== Cn2-prov protein (cndp2.S) in Xenopus laevis ==

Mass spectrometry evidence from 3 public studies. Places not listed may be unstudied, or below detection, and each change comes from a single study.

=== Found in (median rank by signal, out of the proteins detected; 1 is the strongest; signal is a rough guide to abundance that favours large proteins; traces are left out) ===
* D11 blastomere — #63 of 430 (1 study)
* animal cap blastomeres — #220 of 740 (1 study)

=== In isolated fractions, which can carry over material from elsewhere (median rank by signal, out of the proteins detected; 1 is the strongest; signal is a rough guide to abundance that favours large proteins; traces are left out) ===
* D11 blastomere, aspirated subcellular portion — #33 of 1200 (1 study)
* egg extract, sucrose gradient fraction — #450 of 2000 (1 study)